# GM14617p (Mccc1), Drosophila melanogaster

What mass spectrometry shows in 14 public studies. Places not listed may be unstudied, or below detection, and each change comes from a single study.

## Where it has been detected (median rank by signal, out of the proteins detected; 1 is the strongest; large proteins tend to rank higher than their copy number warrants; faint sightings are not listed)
larva — #990 of 5100 (2 studies, 820 to 1200)
whole body — #930 of 4300 (2 studies, 740 to 1100)
prepupa — #1200 of 6900 (1 study)
head — #1400 of 5300 (3 studies, 1200 to 1600)
midgut — #1100 of 1900 (2 studies, 880 to 1400)
flight muscle — #1400 of 2200 (1 study)
testis — #2500 of 5700 (1 study)

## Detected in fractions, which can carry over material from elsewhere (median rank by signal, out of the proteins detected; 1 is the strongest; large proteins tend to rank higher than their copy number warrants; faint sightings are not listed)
Kc167 cells, nucleus — #790 of 3600 (1 study)
L2-4 cells, soluble nuclear extract — #880 of 3800 (1 study)

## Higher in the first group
dissected guts of adult male Drosophila melanogaster | P. entomophila infection (6 h) vs uninfected | 1.7-fold (n=5)
dissected guts of adult male Drosophila melanogaster | P. entomophila infection (16 h) vs uninfected | 1.8-fold (n=5)
dissected guts of adult female Drosophila melanogaster | P. entomophila infection (16 h) vs uninfected | 3.3-fold (n=5)

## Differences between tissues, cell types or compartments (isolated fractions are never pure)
Drosophila melanogaster | jump muscle vs flight muscle | 1.8-fold lower (n=2)